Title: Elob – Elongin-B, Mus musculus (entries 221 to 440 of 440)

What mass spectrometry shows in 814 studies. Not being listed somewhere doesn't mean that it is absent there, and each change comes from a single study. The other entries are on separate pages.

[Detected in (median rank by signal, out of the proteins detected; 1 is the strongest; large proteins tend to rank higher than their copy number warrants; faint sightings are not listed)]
dorsal root ganglion	rank 1400 of 7900 (3 studies, 1300 to 1500)
medial prefrontal cortex	rank 810 of 2400 (1 study)
calvaria	rank 1100 of 4600 (1 study)
caudate putamen	rank 630 of 1500 (1 study)
aorta	rank 1000 of 4000 (4 studies, 540 to 1400)
hematopoietic stem cells	rank 1200 of 5100 (2 studies, 590 to 1800)
visceral adipose tissue	rank 1300 of 6300 (2 studies, 860 to 1800)
bone marrow monocytes	rank 1100 of 4100 (1 study)
motor cortex	rank 760 of 2100 (1 study)
cortical neurons (Mus musculus with West Nile virus)	rank 1200 of 4800 (1 study)
Th2 cells	rank 1400 of 7200 (2 studies, 1000 to 1800)
colon (Mus musculus with Citrobacter rodentium)	rank 1200 of 4700 (1 study)
liver	rank 1200 of 4800 (85 studies, middle half 950 to 1600)
lymph node T cells	rank 1400 of 7000 (1 study)
LLC cells	rank 1300 of 5500 (1 study)
thalamus	rank 1200 of 5200 (2 studies, 590 to 1900)
subcutaneous adipose tissue	rank 1400 of 6200 (2 studies, 780 to 2000)
type II pneumocytes	rank 700 of 1600 (1 study)
primary myoblasts	rank 1200 of 5000 (2 studies, 1100 to 1400)
kidney medullary cells	rank 1100 of 4200 (1 study)
reprogrammed hepatocytes	rank 1100 of 3800 (1 study)
forepaw	rank 1000 of 3500 (1 study)
colonic mucus	rank 700 of 1500 (1 study)
brain endothelial cells	rank 1200 of 4300 (5 studies, 720 to 1600)
skin	rank 930 of 2600 (4 studies, 810 to 1300)
cardiac endothelial cells	rank 840 of 2100 (1 study)
NSC-34 cells	rank 1500 of 6300 (1 study)
heart infarct border zone	rank 990 of 2900 (1 study)
mixed forebrain culture	rank 1100 of 3300 (1 study)
blood plasma	rank 780 of 1700 (2 studies, 700 to 860)
glomerulus	rank 1200 of 4200 (5 studies, 1000 to 1700)
mIMCD-3 cells	rank 1300 of 5100 (2 studies, 1300 to 1400)
IMG microglial cells	rank 1600 of 7700 (2 studies, 1300 to 2000)
cortical GFP-negative cells	rank 1200 of 3900 (2 studies, 1100 to 1300)
ventral tegmental area	rank 1100 of 3200 (1 study)
lymph node fibroblastic reticular cells	rank 1000 of 2800 (1 study)
ear dermis	rank 870 of 2000 (1 study)
J774A.1 cells	rank 1500 of 5900 (1 study)
KPK cells	rank 1200 of 3700 (1 study)
cultured hippocampal neurons	rank 1300 of 4400 (1 study)
back skin dermis	rank 880 of 1900 (1 study)
hepatocytes	rank 1500 of 5300 (4 studies, 1100 to 1800)
B cells	rank 1600 of 6000 (3 studies, 1500 to 3800)
aortic arch	rank 910 of 1900 (2 studies, 800 to 1000)
tear fluid	rank 740 of 1300 (2 studies, 660 to 830)
gastruloids	rank 1500 of 5000 (1 study)
suprachiasmatic nucleus	rank 800 of 1500 (1 study)
LSK hematopoietic stem and progenitor cells	rank 820 of 1500 (1 study)
saliva	rank 1100 of 2700 (1 study)
liver-recruited macrophages	rank 1400 of 4600 (1 study)
lung tumor-derived cells	rank 900 of 1800 (1 study)
B16 cells	rank 1600 of 5600 (1 study)
lung tumor	rank 1500 of 5000 (2 studies, 1100 to 1900)
induced regulatory T cells	rank 1300 of 3800 (1 study)
splenic CD4+ T cells	rank 890 of 1700 (1 study)
cochlea	rank 840 of 1500 (1 study)
corpus callosum	rank 1600 of 5100 (2 studies, 1200 to 1900)
T cells	rank 1700 of 6100 (3 studies, 500 to 1900)
dentate gyrus	rank 1400 of 3800 (2 studies, 760 to 2000)
cortical astrocytes	rank 1800 of 6500 (1 study)
bone marrow-derived dendritic cells	rank 1200 of 2900 (2 studies)
naive CD4+ T cells	rank 1300 of 3500 (2 studies, 1300 to 1400)
Th17 cells	rank 1500 of 4600 (2 studies, 1000 to 2100)
Pfa1 embryonic fibroblasts	rank 1200 of 2800 (1 study)
primary hepatocytes	rank 1600 of 4900 (2 studies, 1100 to 2200)
right atrium	rank 1700 of 5500 (2 studies, 660 to 2700)
podocytes	rank 1700 of 5500 (2 studies, 1600 to 1800)
sperm	rank 1500 of 4200 (3 studies, 1400 to 1600)
lineage-negative bone marrow cells	rank 1500 of 4000 (1 study)
proximal colon	rank 1800 of 5900 (1 study)
ileum	rank 1900 of 6100 (1 study)
colon epithelium (Mus musculus with Citrobacter rodentium)	rank 1900 of 6300 (1 study)
distal colon	rank 1800 of 6000 (1 study)
dorsal root ganglion macrophages	rank 1000 of 1900 (1 study)
osteoclasts	rank 1400 of 3400 (1 study)
Y1 cells	rank 1400 of 3400 (1 study)
olfactory bulb	rank 1500 of 3600 (3 studies, 1100 to 1900)
small intestine epithelium	rank 1600 of 4200 (2 studies, 1100 to 2200)
embryo head	rank 2100 of 7400 (1 study)
N9 microglia	rank 2000 of 6300 (1 study)
monocytic MDSCs	rank 1100 of 1900 (1 study)
MIN6 cells	rank 1900 of 5600 (2 studies, 1400 to 2400)
pulmonary artery smooth muscle cells	rank 1200 of 2200 (1 study)
Purkinje cells	rank 1300 of 2600 (1 study)
alveolar type 2 cells	rank 1600 of 3700 (1 study)
glomerular endothelial cells	rank 1700 of 4000 (1 study)
EpH4 cells	rank 1100 of 1800 (1 study)
cerebrospinal fluid	rank 1300 of 2400 (2 studies, 1300 to 1400)
intestinal epithelial cells	rank 2300 of 7300 (1 study)
colon epithelial cells	rank 1900 of 4700 (5 studies, 560 to 2200)
intestinal crypts	rank 1700 of 3800 (2 studies, 1100 to 2400)
bone marrow-derived dendritic cells (Mus musculus with Murine coronavirus)	rank 1400 of 2600 (1 study)
mesangial cells	rank 1700 of 3500 (1 study)
gastric epithelial cells	rank 1900 of 4400 (1 study)
KP-1 cells	rank 1800 of 3600 (1 study)
muscle satellite cells	rank 1600 of 2700 (1 study)
thoracic aorta	rank 2800 of 7900 (1 study)
nucleus pulposus	rank 2100 of 4300 (1 study)
pancreatic beta cells	rank 1800 of 2700 (2 studies, 370 to 3200)
spleen B cells	rank 2700 of 5900 (2 studies, 1900 to 3500)
naive CD8+ T cells	rank 2500 of 4700 (2 studies, 2500 to 2600)
activated CD4+ T cells	rank 2900 of 4600 (2 studies, 2800 to 3000)
forebrain excitatory neurons	rank 2900 of 4700 (1 study)
ML-1 cells	rank 4100 of 7000 (1 study)

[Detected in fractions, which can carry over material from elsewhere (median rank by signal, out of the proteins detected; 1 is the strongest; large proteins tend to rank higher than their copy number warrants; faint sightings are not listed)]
stem cells, chromatin	rank 220 of 4300 (1 study)
small intestinal epithelial cells, cytosol	rank 280 of 4900 (1 study)
mesothelial cells, cytosol	rank 290 of 4200 (1 study)
cortical neuron neurites, neurites	rank 320 of 4500 (1 study)
E0771 LM2 cells, plasma membrane	rank 300 of 3300 (1 study)
brain microvessels, microvascular fragments	rank 560 of 9100 (1 study)
gastrocnemius muscle, soluble fraction	rank 380 of 4300 (1 study)
astrocytes, culture medium	rank 360 of 3400 (1 study)
cortical neuron soma, soma	rank 480 of 5800 (1 study)
hepatic stellate cells, cytosol	rank 380 of 3100 (1 study)
tail tendon, soluble fraction	rank 380 of 2600 (1 study)
skeletal muscle, soluble fraction	rank 430 of 3100 (1 study)
hippocampus, cytosol	rank 710 of 7800 (1 study)
cerebral cortex, cytosol	rank 760 of 8200 (1 study)
pancreatic cancer cells, culture medium	rank 450 of 2800 (1 study)
embryonic stem cells, cytosol	rank 520 of 3300 (1 study)
cortical neurons, membranes	rank 440 of 2100 (1 study)
Neuro-2a cells, soluble fraction	rank 360 of 1300 (1 study)
brain, synaptoneurosomes	rank 690 of 4300 (1 study)
cerebral cortex, synaptoneurosomes	rank 1000 of 8600 (1 study)
brain, nucleus	rank 620 of 3100 (1 study)
inferior colliculus, synaptosome-enriched P2 fraction	rank 780 of 4700 (1 study)
9091 pancreatic cancer cells, culture medium	rank 600 of 2700 (1 study)
embryonic fibroblasts, cytoplasm	rank 530 of 2000 (1 study)
brain, pericentric heterochromatin	rank 640 of 2800 (1 study)
bone marrow, cytoplasm	rank 1100 of 7300 (1 study)
cortical cultures, culture medium (Mus musculus with Human alphaherpesvirus 1)	rank 660 of 2600 (1 study)
bone marrow neutrophils, neutrophil extracellular traps	rank 900 of 4600 (1 study)
brain endothelial cells, culture medium	rank 600 of 2000 (1 study)
iKras PDAC cells, OOPS organic phase	rank 700 of 2600 (1 study)
lung, nuclear extract	rank 1200 of 7400 (1 study)
primary hepatocytes, culture medium	rank 740 of 2900 (1 study)
SCLC cells, extracellular vesicles	rank 670 of 2300 (1 study)
C2C12 cells, cytoplasm	rank 1200 of 6900 (1 study)
striatum, synaptosomes	rank 1300 of 7800 (1 study)
cortical cultures, culture medium	rank 720 of 2500 (1 study)
striatum, synaptic membranes	rank 710 of 2400 (1 study)
hippocampus, synaptosomes	rank 1200 of 6600 (2 studies, 960 to 1400)
kidney, nuclear extract	rank 1300 of 7200 (1 study)
small intestinal epithelial cells, membranes	rank 1200 of 6400 (1 study)
mesothelial cells, membranes	rank 1200 of 6000 (1 study)
embryonic stem cells, nuclear extract	rank 790 of 2700 (1 study)
retina outer nuclear layer, outer nuclear layer	rank 860 of 3200 (1 study)
retina photoreceptor segments, photoreceptor segments	rank 870 of 3000 (1 study)
cerebral cortex, synaptosomes	rank 1400 of 8100 (1 study)
gonadal white adipocytes, culture medium	rank 1300 of 6900 (1 study)
T-cell blasts, exosomes	rank 900 of 3100 (1 study)
frontal cortex, synaptosomes	rank 910 of 3100 (1 study)
embryonic stem cells, nucleus	rank 1200 of 5400 (2 studies, 590 to 1900)
liver, nuclear extract	rank 1400 of 6500 (1 study)
GT1-7 cells, light organelle pellet	rank 1000 of 3500 (1 study)
bone marrow neutrophils, neutrophil extracellular traps (Mus musculus with SFTS virus)	rank 1200 of 4200 (1 study)
embryonic stem cells, chromatin	rank 1500 of 6100 (2 studies, 1200 to 1700)
brain and spinal cord, myelin	rank 1300 of 4400 (1 study)

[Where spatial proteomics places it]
cytoplasm (UniProt gives nucleus)	liver
cytosol (UniProt gives nucleus)	RAW264.7 cells

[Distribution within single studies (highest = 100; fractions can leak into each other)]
thymus 100, spleen 64, lung 18, kidney 6
late 2-cell embryo 100, 4-cell embryo 98, MII oocytes 90, late 1-cell embryo 86, down to blastocyst 35
skeletal muscle 100, heart 60, liver 39, brain 37, down to spleen 13
fractions of neural stem cells: cytosol 100, whole 55, nucleus 14
fractions of 4T1 cells: large extracellular vesicles 100, blebbisomes 76, small extracellular vesicles 52, 2800 g pellet 52, down to motile vesicles 27

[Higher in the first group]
conditioned medium of lethally irradiated mouse 3T3-J2 fibroblast feeder cells; low-quality vs standard-quality feeder layer, medium at 6 h: 5.4-fold (n=3)
primary B cells from mouse lymph nodes; activated vs naive: 4.3-fold (n=3)
B cells purified from lymph nodes of adult C57BL/6 mice; anti-IgM (40 h) vs naive: 2.1-fold (n=3)
B cells purified from lymph nodes of adult C57BL/6 mice; anti-IgM + anti-CD40 (40 h) vs naive: 2.1-fold (n=3)
B cells purified from lymph nodes of adult C57BL/6 mice; anti-IgM + anti-CD40 + IL-4 (40 h) vs naive: 2.1-fold (n=3)
B cells purified from lymph nodes of adult C57BL/6 mice; anti-IgM + IL-4 (40 h) vs naive: 1.8-fold (n=3)
decellularized extracellular matrix of colon from mice; DSS colitis day 10 vs healthy: 2.6-fold (n=5)
mouse embryonic stem cell-derived gastruloids; 48 h vs 0 h: 1.5-fold (n=3)
mouse embryonic stem cell-derived gastruloids; 96 h vs 0 h: 1.5-fold (n=3)
mouse kidney medullary (KM) cells; ethanol vs untreated, in wild-type cells: 1.8-fold (n=3)
liver of adult C57BL/6 mice; NRF1 knockout vs control: 2.1-fold (n=12)
cultured primary mouse mast cells; IL-4 vs untreated: 1.7-fold (n=4)
cultured primary mouse mast cells; IgE and IL-4 vs untreated: 1.8-fold (n=4)
cultured primary mouse mast cells; IgE and IL-33 vs untreated: 1.6-fold (n=4)
cultured primary mouse mast cells; IL-4 and IL-33 vs untreated: 1.9-fold (n=4)
cultured primary mouse mast cells; IgE, IL-4 and IL-33 vs untreated: 1.7-fold (n=4)
naive CD4+ T cells purified from spleens of mice; 24 h activation with anti-CD3/CD28 vs resting, young mice: 1.6-fold (n=3)
oocytes isolated from mouse ovaries; postnatal day 15 vs day 10: 1.8-fold (n=6)
flow-sorted splenic CD4+ T cells from Plasmodium chabaudi-infected mice at day 6 of infection; activated (CD11a-positive) vs control (CD11a-negative) CD4+ T cells, in wild-type mice: 1.6-fold (n=3)
superior mesenteric artery of 14-week-old mice; smooth muscle-specific LRP1 knockout vs wild type: 3.4-fold (n=4)

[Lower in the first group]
biceps femoris muscle of young mice; voluntary wheel running vs sedentary, female mice at ZT4: 1.5-fold (n=3)
membrane fraction of bone marrow cells from INR leukemic mice co-cultured with bone marrow endothelial cells; Compound 27 Elovl1 inhibitor (7 days) vs vehicle: 3.4-fold (n=3)
conditioned serum-free medium of differentiated C2C12 myotubes; insulin (10 nM, 6 h) vs untreated: 1.6-fold (n=5)
EpCAM+ colonic epithelial cells sorted from distal colon of C57BL/6 mice; C. rodentium-attached vs non-attached cells, wild-type infection at 6 dpi: 1.3-fold (n=3)
mouse embryonic fibroblasts and early iPSC colonies during reprogramming with Yamanaka factors; CYLD-deficient vs wild-type, day 4 of reprogramming: 1.5-fold (n=3)
mitochondria isolated from liver of adult C3H/HeJ mice; DEN-induced tumor vs saline-treated liver: 4.7-fold (n=8)
mitochondria isolated from liver of adult C3H/HeJ mice; DEN-induced tumor vs nontumor tissue of DEN-treated mice: 2.7-fold (n=9)
matrix vesicles isolated from extracellular matrix of MC3T3-E1 mouse osteoblast cultures; day 21 vs day 7 of osteogenic differentiation: 1.3-fold (n=3)
mouse embryonic fibroblast (MEF) cells; osmotic stress (sucrose 450 mosm/L, 24 h) vs control medium, both mock transfected: 1.9-fold (n=5)
mouse NIH-3T3 fibroblasts; valinomycin with oleic acid vs valinomycin alone: 4.9-fold (n=3)
synaptic membrane fraction from striatum of mice; glutamatergic neuron-specific Fbxo7 knockout vs wild type: 2-fold (n=3)
testes of adult mice; Mov10l1 conditional knockout vs littermate control: 1.6-fold (n=5)

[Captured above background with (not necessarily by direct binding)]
immunoprecipitates from the cytoplasmic fraction of mouse B16 melanoma cells; anti-EZH2 pull-down vs IgG control: quantified only in EZH2 IP (n=3)
brain tissue of wild-type and R6/2 Huntington's disease model mice, co-immunoprecipitation; anti-RBM5 rabbit antibody pull-down vs no-antibody control, wild type: quantified only in WT RBM5 rabbit Ab (n=4)
affinity pull-downs from cultured mouse cells; wild-type bait pull-down vs control pull-down: 2-fold (n=3)
affinity pull-downs from cultured mouse cells; TUBA4A pull-down vs GFP alone: 2.5-fold (n=8)
anti-FLAG pull-downs from Eif4a2-knockout mouse embryonic stem cells; FLAG-Eif4a2 PTC pull-down vs empty FLAG vector: 2-fold (n=3)
anti-FLAG pull-downs from nuclear extracts of mouse embryonic stem cells; Flag-SUZ12-L pull-down vs untagged Suz12 knockout: quantified only in SUZ12-L rescue (n=3)
anti-FLAG pull-downs from nuclear extracts of mouse embryonic stem cells; Flag-SUZ12-S pull-down vs untagged Suz12 knockout: quantified only in SUZ12-S rescue (n=3)
anti-mAID pull-downs from nuclear extracts of mouse embryonic stem cells with endogenous BRD2-mAID-V5; BRD2 (anti-mAID) pull-down vs IgG control: 4-fold (n=3)

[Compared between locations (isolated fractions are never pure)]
extracellular vesicles from mouse 4T1 breast cancer cells; MoVes vs small EVs: 1.7-fold lower (n=3)
extracellular vesicles from mouse 4T1 breast cancer cells; MoVes vs large EVs: 4.2-fold lower (n=3)
Mus musculus; brain capillary fraction vs whole brain lysate: 3.1-fold lower (n=4)
Mus musculus; dorsal spinal cord vs dorsal root ganglia: 1.6-fold higher (n=6)
Mus musculus; kidney vs brain: 1.3-fold lower (n=2)
Mus musculus; lung vs kidney: 2.5-fold higher (n=3)
Mus musculus nuclear extract; lung vs liver, ZT7: 1.7-fold higher (n=3)
mouse neural stem cells; nucleus vs whole cell input: 3.3-fold lower (n=4)
mouse neural stem cells; nucleus vs cytosol: 6-fold lower (n=4)
Mus musculus; pDC vs cDC2: 5.2-fold higher (n=4)
Mus musculus; epithelial cell-enriched fraction vs whole jejunum tissue: 1.7-fold lower (n=9)
Mus musculus T-cell blasts; TIS vs parental cell lysate: 4.3-fold lower (n=3)
Mus musculus T-cell blasts; TIS vs parental cell lysate: 1.7-fold lower (n=3)
Mus musculus T-cell blasts; exosomes vs parental cell lysate: 3.3-fold lower (n=3)
Mus musculus; telencephalon vs cerebellum: 1.5-fold higher (n=4)